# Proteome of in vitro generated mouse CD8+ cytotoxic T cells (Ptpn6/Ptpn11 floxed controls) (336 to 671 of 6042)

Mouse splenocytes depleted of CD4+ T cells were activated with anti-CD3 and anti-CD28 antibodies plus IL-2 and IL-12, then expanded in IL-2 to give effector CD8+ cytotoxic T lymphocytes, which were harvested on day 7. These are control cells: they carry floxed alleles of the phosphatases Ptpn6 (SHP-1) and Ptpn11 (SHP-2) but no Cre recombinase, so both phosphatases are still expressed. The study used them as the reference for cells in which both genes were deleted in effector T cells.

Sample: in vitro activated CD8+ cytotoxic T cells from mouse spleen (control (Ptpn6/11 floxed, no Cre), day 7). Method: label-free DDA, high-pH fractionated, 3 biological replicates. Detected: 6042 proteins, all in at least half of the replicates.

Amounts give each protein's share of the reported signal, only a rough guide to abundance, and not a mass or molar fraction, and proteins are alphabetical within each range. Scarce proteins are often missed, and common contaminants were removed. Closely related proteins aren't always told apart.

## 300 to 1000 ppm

| gene | description |
| --- | --- |
| Abce1 | ATP-binding cassette sub-family E member 1 |
| Abcf2 | ATP-binding cassette sub-family F member 2 |
| Acadl | Long-chain specific acyl-CoA dehydrogenase, mitochondrial |
| Acot7 | Cytosolic acyl coenzyme A thioester hydrolase |
| Acsl4 | Long-chain-fatty-acid--CoA ligase 4 |
| Adsl | Adenylosuccinate lyase |
| Aimp1 | Aminoacyl tRNA synthase complex-interacting multifunctional protein 1 |
| Aldh18a1 | Delta-1-pyrroline-5-carboxylate synthase |
| Alyref | THO complex subunit 4 |
| Anp32a | Acidic leucine-rich nuclear phosphoprotein 32 family member A |
| Ap2b1 | AP-2 complex subunit beta |
| Arcn1 | Coatomer subunit delta |
| Arhgef1 | Rho guanine nucleotide exchange factor 1 |
| Arpc3 | Actin-related protein 2/3 complex subunit 3 |
| Arpc4 | Actin-related protein 2/3 complex subunit 4 |
| Arpc5 | Actin-related protein 2/3 complex subunit 5 |
| Ass1 | Argininosuccinate synthase |
| Atp2a2 | Sarcoplasmic/endoplasmic reticulum calcium ATPase 2 |
| Atp5po | ATP synthase peripheral stalk subunit OSCP, mitochondrial |
| Cacybp | Calcyclin-binding protein |
| Cand1 | Cullin-associated NEDD8-dissociated protein 1 |
| Capn2 | Calpain-2 catalytic subunit |
| Caprin1 | Caprin-1 |
| Capza1 | F-actin-capping protein subunit alpha-1 |
| Cbx3 | Chromobox protein homolog 3 |
| Cdc37 | Hsp90 co-chaperone Cdc37 |
| Cdk1 | Cyclin-dependent kinase 1 |
| Cdk6 | Cyclin-dependent kinase 6 |
| Celf2 | CUGBP Elav-like family member 2 |
| Chd4 | Chromodomain-helicase-DNA-binding protein 4 |
| Cntln | Centlein |
| Copb1 | Coatomer subunit beta |
| Cotl1 | Coactosin-like protein |
| Crip1 | Cysteine-rich protein 1 |
| Cse1l | Exportin-2 |
| Cyrib | CYFIP-related Rac1 interactor B |
| Dbi | Acyl-CoA-binding protein |
| Dbnl | Drebrin-like protein |
| Ddb1 | DNA damage-binding protein 1 |
| Ddost | Dolichyl-diphosphooligosaccharide--protein glycosyltransferase 48 kDa subunit |
| Ddx1 | ATP-dependent RNA helicase DDX1 |
| Dhx15 | ATP-dependent RNA helicase DHX15 |
| Dkc1 | H/ACA ribonucleoprotein complex subunit DKC1 |
| Dock2 | Dedicator of cytokinesis protein 2 |
| Dock8 | Dedicator of cytokinesis protein 8 |
| Eftud2 | 116 kDa U5 small nuclear ribonucleoprotein component |
| Eif1/Eif1b | Eukaryotic translation initiation factor 1 |
| Eif3d | Eukaryotic translation initiation factor 3 subunit D |
| Eif3e | Eukaryotic translation initiation factor 3 subunit E |
| Eif3f | Eukaryotic translation initiation factor 3 subunit F |
| Eif3g | Eukaryotic translation initiation factor 3 subunit G |
| Eif3i | Eukaryotic translation initiation factor 3 subunit I |
| Eif3l | Eukaryotic translation initiation factor 3 subunit L |
| Eif4a3 | Eukaryotic initiation factor 4A-III |
| Eif4b | Eukaryotic translation initiation factor 4B |
| Eif4g2 | Eukaryotic translation initiation factor 4 gamma 2 |
| Eif5 | Eukaryotic translation initiation factor 5 |
| Elavl1 | ELAV-like protein 1 |
| Elmo1 | Engulfment and cell motility protein 1 |
| Erap1 | Endoplasmic reticulum aminopeptidase 1 |
| Erh | Enhancer of rudimentary homolog |
| Etf1 | Eukaryotic peptide chain release factor subunit 1 |
| Etfa | Electron transfer flavoprotein subunit alpha, mitochondrial |
| Evl | Ena/VASP-like protein |
| Fam107b | Protein FAM107B |
| Fbl | rRNA 2'-O-methyltransferase fibrillarin |
| Fdps | Farnesyl pyrophosphate synthase |
| Fh | Fumarate hydratase, mitochondrial |
| Fkbp1a | Peptidyl-prolyl cis-trans isomerase FKBP1A |
| Fkbp3 | Peptidyl-prolyl cis-trans isomerase FKBP3 |
| Fkbp5 | Peptidyl-prolyl cis-trans isomerase FKBP5 |
| Fubp1 | Far upstream element-binding protein 1 |
| Gbp7 | Guanylate-binding protein 7 |
| Gcn1 | Stalled ribosome sensor GCN1 |
| Glud1 | Glutamate dehydrogenase 1, mitochondrial |
| Gmps | GMP synthase [glutamine-hydrolyzing] |
| Gnb1 | Guanine nucleotide-binding protein G(I)/G(S)/G(T) subunit beta-1 |
| Gzmc | Granzyme C |
| H2-K1 | H-2 class I histocompatibility antigen, K-B alpha chain |
| H2az2/H2az1 | Histone H2A.V |
| Hcfc1 | Host cell factor 1 |
| Hdac1 | Histone deacetylase 1 |
| Hdlbp | Vigilin |
| Hk1 | Hexokinase-1 |
| Hk2 | Hexokinase-2 |
| Hnrnpa0 | Heterogeneous nuclear ribonucleoprotein A0 |
| Hprt1 | Hypoxanthine-guanine phosphoribosyltransferase |
| Iars1 | Isoleucine--tRNA ligase, cytoplasmic |
| Immt | MICOS complex subunit Mic60 |
| Inpp5d | Phosphatidylinositol 3,4,5-trisphosphate 5-phosphatase 1 |
| Ipo7 | Importin-7 |
| Khsrp | Far upstream element-binding protein 2 |
| Kif5b | Kinesin-1 heavy chain |
| Kpna2 | Importin subunit alpha-1 |
| Larp1 | La-related protein 1 |
| Lars1 | Leucine--tRNA ligase, cytoplasmic |
| Lasp1 | LIM and SH3 domain protein 1 |
| Lig1 | DNA ligase 1 |
| Lmna | Prelamin-A/C |
| Lrpprc | Leucine-rich PPR motif-containing protein, mitochondrial |
| Lrrc59 | Leucine-rich repeat-containing protein 59 |
| Lrrfip1 | Leucine-rich repeat flightless-interacting protein 1 |
| Lsp1 | Lymphocyte-specific protein 1 |
| Lta4h | Leukotriene A-4 hydrolase |
| Manf | Mesencephalic astrocyte-derived neurotrophic factor |
| Map4 | Microtubule-associated protein 4 |
| Mapk1 | Mitogen-activated protein kinase 1 |
| Mapre1 | Microtubule-associated protein RP/EB family member 1 |
| Mat2a | S-adenosylmethionine synthase isoform type-2 |
| Mdh1 | Malate dehydrogenase, cytoplasmic |
| Mta2 | Metastasis-associated protein MTA2 |
| Mtco2 | Cytochrome c oxidase subunit 2 |
| Naa15 | N-alpha-acetyltransferase 15, NatA auxiliary subunit |
| Naca | Nascent polypeptide-associated complex subunit alpha |
| Nap1l1 | Nucleosome assembly protein 1-like 1 |
| Nars1 | Asparagine--tRNA ligase, cytoplasmic |
| Nasp | Nuclear autoantigenic sperm protein |
| Nolc1 | Nucleolar and coiled-body phosphoprotein 1 |
| Nop58 | Nucleolar protein 58 |
| Nsun2 | RNA cytosine C(5)-methyltransferase NSUN2 |
| Numa1 | Nuclear mitotic apparatus protein 1 |
| Nup210 | Nuclear pore membrane glycoprotein 210 |
| Nup85 | Nuclear pore complex protein Nup85 |
| Nup93 | Nuclear pore complex protein Nup93 |
| Ostf1 | Osteoclast-stimulating factor 1 |
| Paics | Bifunctional phosphoribosylaminoimidazole carboxylase/phosphoribosylaminoimidazole succinocarboxamide synthetase |
| Pak2 | Serine/threonine-protein kinase PAK 2 |
| Phb1 | Prohibitin 1 |
| Ppa1 | Inorganic pyrophosphatase |
| Prdx2 | Peroxiredoxin-2 |
| Prdx6 | Peroxiredoxin-6 |
| Prep | Prolyl endopeptidase |
| Prf1 | Perforin-1 |
| Prmt1 | Protein arginine N-methyltransferase 1 |
| Prpf19 | Pre-mRNA-processing factor 19 |
| Psma3 | Proteasome subunit alpha type-3 |
| Psma4 | Proteasome subunit alpha type-4 |
| Psma5 | Proteasome subunit alpha type-5 |
| Psma6 | Proteasome subunit alpha type-6 |
| Psmb1 | Proteasome subunit beta type-1 |
| Psmb8 | Proteasome subunit beta type-8 |
| Psmc1 | 26S proteasome regulatory subunit 4 |
| Psmc3 | 26S proteasome regulatory subunit 6A |
| Psmc4 | 26S proteasome regulatory subunit 6B |
| Psmc5 | 26S proteasome regulatory subunit 8 |
| Psmc6 | 26S proteasome regulatory subunit 10B |
| Psmd1 | 26S proteasome non-ATPase regulatory subunit 1 |
| Psmd13 | 26S proteasome non-ATPase regulatory subunit 13 |
| Psmd3 | 26S proteasome non-ATPase regulatory subunit 3 |
| Psme2 | Proteasome activator complex subunit 2 |
| Ptbp3 | Polypyrimidine tract-binding protein 3 |
| Ptges3 | Prostaglandin E synthase 3 |
| Rab10 | Ras-related protein Rab-10 |
| Rab11b | Ras-related protein Rab-11B |
| Rab1a | Ras-related protein Rab-1A |
| Rab5c | Ras-related protein Rab-5C |
| Raly | RNA-binding protein Raly |
| Ranbp2 | E3 SUMO-protein ligase RanBP2 |
| Rangap1 | Ran GTPase-activating protein 1 |
| Rap1b | Ras-related protein Rap-1b |
| Rars1 | Arginine--tRNA ligase, cytoplasmic |
| Rbbp7 | Histone-binding protein RBBP7 |
| Rbmxl1 | RNA binding motif protein, X-linked-like-1 |
| Rcc2 | Protein RCC2 |
| Rhoa | Transforming protein RhoA |
| Rnf181 | E3 ubiquitin-protein ligase RNF181 |
| Rnh1 | Ribonuclease inhibitor |
| Rpl29 | Large ribosomal subunit protein eL29 |
| Rpl36a | Large ribosomal subunit protein eL42 |
| Rpl37a | Large ribosomal subunit protein eL43 |
| Rpl39 | Large ribosomal subunit protein eL39 |
| Rplp1 | Large ribosomal subunit protein P1 |
| Rps15 | Small ribosomal subunit protein uS19 |
| Rps6ka1 | Ribosomal protein S6 kinase alpha-1 |
| Rrbp1 | Ribosome-binding protein 1 |
| Rrm1 | Ribonucleoside-diphosphate reductase large subunit |
| Rsl1d1 | Ribosomal L1 domain-containing protein 1 |
| Rtcb | RNA-splicing ligase RtcB homolog |
| Ruvbl1 | RuvB-like 1 |
| Ruvbl2 | RuvB-like 2 |
| S100a10 | Protein S100-A10 |
| Samhd1 | Deoxynucleoside triphosphate triphosphohydrolase SAMHD1 |
| Sars1 | Serine--tRNA ligase, cytoplasmic |
| Sdha | Succinate dehydrogenase [ubiquinone] flavoprotein subunit, mitochondrial |
| Septin1 | Septin-1 |
| Septin11 | Septin-11 |
| Serpinb9 | Leukocyte elastase inhibitor |
| Sf3a1 | Splicing factor 3A subunit 1 |
| Sf3b2 | Splicing factor 3B subunit 2 |
| Sf3b3 | Splicing factor 3B subunit 3 |
| Smarca5 | SWI/SNF-related matrix-associated actin-dependent regulator of chromatin subfamily A member 5 |
| Smc1a | Structural maintenance of chromosomes protein 1A |
| Smc2 | Structural maintenance of chromosomes protein 2 |
| Smc4 | Structural maintenance of chromosomes protein 4 |
| Smchd1 | Structural maintenance of chromosomes flexible hinge domain-containing protein 1 |
| Snrpb/Snrpn | Small nuclear ribonucleoprotein-associated protein B |
| Snrpd2 | Small nuclear ribonucleoprotein Sm D2 |
| Snu13 | NHP2-like protein 1 |
| Sptbn1 | Spectrin beta chain, non-erythrocytic 1 |
| Srm | Spermidine synthase |
| Srp68 | Signal recognition particle subunit SRP68 |
| Srrm2 | Serine/arginine repetitive matrix protein 2 |
| Srsf1 | Serine/arginine-rich splicing factor 1 |
| Srsf3 | Serine/arginine-rich splicing factor 3 |
| Srsf6 | Serine/arginine-rich splicing factor 6 |
| St13 | Hsc70-interacting protein |
| Stmn1 | Stathmin |
| Strap | Serine-threonine kinase receptor-associated protein |
| Supt16h | FACT complex subunit SPT16 |
| Tapbp | Tapasin |
| Tardbp | TAR DNA-binding protein 43 |
| Tars1 | Threonine--tRNA ligase 1, cytoplasmic |
| Tcof1 | Treacle protein |
| Tgtp1/Tgtp2 | T-cell-specific guanine nucleotide triphosphate-binding protein 1 |
| Tmpo | Lamina-associated polypeptide 2, isoforms alpha/zeta |
| Tmsb10 | Thymosin beta-10 |
| Tpp2 | Tripeptidyl-peptidase 2 |
| Trim28 | Transcription intermediary factor 1-beta |
| Tuba4a | Tubulin alpha-4A chain |
| Tufm | Elongation factor Tu, mitochondrial |
| Txnl1 | Thioredoxin-like protein 1 |
| U2af2 | Splicing factor U2AF 65 kDa subunit |
| Uba2 | SUMO-activating enzyme subunit 2 |
| Ube2l3 | Ubiquitin-conjugating enzyme E2 L3 |
| Ube2n | Ubiquitin-conjugating enzyme E2 N |
| Umps | Uridine 5'-monophosphate synthase |
| Upf1 | Regulator of nonsense transcripts 1 |
| Uqcrc2 | Cytochrome b-c1 complex subunit 2, mitochondrial |
| Vasp | Vasodilator-stimulated phosphoprotein |
| Vdac1 | Non-selective voltage-gated ion channel VDAC1 |
| Xpo1 | Exportin-1 |
| Yars1 | Tyrosine--tRNA ligase, cytoplasmic |
| Ywhab | 14-3-3 protein beta/alpha |
| Ywhag | 14-3-3 protein gamma |

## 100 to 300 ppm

| gene name | protein name |
| --- | --- |
| Abcf1 | ATP-binding cassette sub-family F member 1 |
| Acaca | Acetyl-CoA carboxylase 1 |
| Acat1 | Acetyl-CoA acetyltransferase, mitochondrial |
| Adss2 | Adenylosuccinate synthetase isozyme 2 |
| Ahsa1 | Activator of 90 kDa heat shock protein ATPase homolog 1 |
| Ankrd44 | Serine/threonine-protein phosphatase 6 regulatory ankyrin repeat subunit B |
| Asns | Asparagine synthetase [glutamine-hydrolyzing] |
| Atp5pb | ATP synthase peripheral stalk subunit b, mitochondrial |
| Atp5pd | ATP synthase peripheral stalk subunit d, mitochondrial |
| Atp6v1a | V-type proton ATPase catalytic subunit A |
| B2m | Beta-2-microglobulin |
| Bax | Apoptosis regulator BAX |
| Bcap31 | B-cell receptor-associated protein 31 |
| Btf3 | Transcription factor BTF3 |
| Capg | Macrophage-capping protein |
| Cdv3 | Protein CDV3 |
| Ckap5 | Cytoskeleton-associated protein 5 |
| Cnot1 | CCR4-NOT transcription complex subunit 1 |
| Copb2 | Coatomer subunit beta' |
| Copg1 | Coatomer subunit gamma-1 |
| Cox4i1 | Cytochrome c oxidase subunit 4 isoform 1, mitochondrial |
| Csde1 | Cold shock domain-containing protein E1 |
| Ddx39b | Spliceosome RNA helicase Ddx39b |
| Ddx46 | Probable ATP-dependent RNA helicase DDX46 |
| Dek | Protein DEK |
| Diaph1 | Protein diaphanous homolog 1 |
| Dnaja1 | DnaJ homolog subfamily A member 1 |
| Dnaja2 | DnaJ homolog subfamily A member 2 |
| Dnajc7 | DnaJ homolog subfamily C member 7 |
| Dpp3 | Dipeptidyl peptidase 3 |
| Efhd2 | EF-hand domain-containing protein D2 |
| Ehd1 | EH domain-containing protein 1 |
| Eif3h | Eukaryotic translation initiation factor 3 subunit H |
| Eif5b | Eukaryotic translation initiation factor 5B |
| Farsa | Phenylalanine--tRNA ligase alpha subunit |
| Farsb | Phenylalanine--tRNA ligase beta subunit |
| Fau | Ubiquitin-like FUBI-ribosomal protein eS30 fusion protein |
| Fn1 | Fibronectin |
| Fnbp1 | Formin-binding protein 1 |
| Fth1 | Ferritin heavy chain |
| Fus | RNA-binding protein FUS |
| Glrx | Glutaredoxin-1 |
| Glrx3 | Glutaredoxin-3 |
| Got1 | Aspartate aminotransferase, cytoplasmic |
| Gpd2 | Glycerol-3-phosphate dehydrogenase, mitochondrial |
| Hadha | Trifunctional enzyme subunit alpha, mitochondrial |
| Hars1 | Histidine--tRNA ligase, cytoplasmic |
| Hint1 | Adenosine 5'-monophosphoramidase HINT1 |
| Hmgcs1 | Hydroxymethylglutaryl-CoA synthase, cytoplasmic |
| Hp1bp3 | Heterochromatin protein 1-binding protein 3 |
| Ide | Insulin-degrading enzyme |
| Kif15 | Kinesin-like protein KIF15 |
| Lnpep | Leucyl-cystinyl aminopeptidase |
| Matr3 | Matrin-3 |
| Ncapd2 | Condensin complex subunit 1 |
| Ndufs1 | NADH-ubiquinone oxidoreductase 75 kDa subunit, mitochondrial |
| Nfkb1 | Nuclear factor NF-kappa-B p105 subunit |
| Nucb1 | Nucleobindin-1 |
| Pdcd11 | Protein RRP5 homolog |
| Pds5a | Sister chromatid cohesion protein PDS5 homolog A |
| Pfas | Phosphoribosylformylglycinamidine synthase |
| Pnp | Purine nucleoside phosphorylase |
| Ppp2ca | Serine/threonine-protein phosphatase 2A catalytic subunit alpha isoform |
| Prrc2c | Protein PRRC2C |
| Psma2 | Proteasome subunit alpha type-2 |
| Psmb4 | Proteasome subunit beta type-4 |
| Psmd12 | 26S proteasome non-ATPase regulatory subunit 12 |
| Psmd5 | 26S proteasome non-ATPase regulatory subunit 5 |
| Psmd6 | 26S proteasome non-ATPase regulatory subunit 6 |
| Puf60 | Poly(U)-binding-splicing factor PUF60 |
| Qars1 | Glutamine--tRNA ligase |
| Rab6a/Rab6b | Ras-related protein Rab-6A |
| Rab7a | Ras-related protein Rab-7a |
| Rac1/Rac3 | Ras-related C3 botulinum toxin substrate 1 |
| Rbm3 | RNA-binding protein 3 |
| Rpa1 | Replication protein A 70 kDa DNA-binding subunit |
| Sae1 | SUMO-activating enzyme subunit 1 |
| Sarnp | SAP domain-containing ribonucleoprotein |
| Sf1 | Splicing factor 1 |
| Sh3bp1 | SH3 domain-binding protein 1 |
| Smc3 | Structural maintenance of chromosomes protein 3 |
| Snrnp70 | U1 small nuclear ribonucleoprotein 70 kDa |
| Snrpa | U1 small nuclear ribonucleoprotein A |
| Srp54 | Signal recognition particle subunit SRP54 |
| Srp72 | Signal recognition particle subunit SRP72 |
| Srsf7 | Serine/arginine-rich splicing factor 7 |
| Stat3 | Signal transducer and activator of transcription 3 |
| Sumo2 | Small ubiquitin-related modifier 2 |
| Tap1 | Antigen peptide transporter 1 |
| Tap2 | Antigen peptide transporter 2 |
| Themis | Protein THEMIS |
| Thrap3 | Thyroid hormone receptor-associated protein 3 |
| Tnpo1 | Transportin-1 |
| Trap1 | Heat shock protein 75 kDa, mitochondrial |
| Ubap2l | Ubiquitin-associated protein 2-like |
| Ube2v1 | Ubiquitin-conjugating enzyme E2 variant 1 |
| Uggt1 | UDP-glucose:glycoprotein glucosyltransferase 1 |
| Uqcrc1 | Cytochrome b-c1 complex subunit 1, mitochondrial |
| Usp5 | Ubiquitin carboxyl-terminal hydrolase 5 |
| Wars1 | Tryptophan--tRNA ligase, cytoplasmic |
| Ywhaq | 14-3-3 protein theta |
| Zap70 | Tyrosine-protein kinase ZAP-70 |